LOC100816306, PdxS/SNZ N-terminal domain-containing protein, Glycine max [I1M1P1]

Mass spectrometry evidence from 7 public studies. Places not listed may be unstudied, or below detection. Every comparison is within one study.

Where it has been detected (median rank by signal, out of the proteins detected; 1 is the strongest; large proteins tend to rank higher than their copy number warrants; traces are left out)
- leaf | #530 of 4500 (2 studies, 410 to 640)
- radicle | #430 of 3100 (1 study)
- root | #780 of 5500 (1 study)
- seed | #640 of 3500 (1 study)
- alternative protein food | #1100 of 4300 (1 study)
- miso (microbial community with Glycine max) | #590 of 1200 (1 study)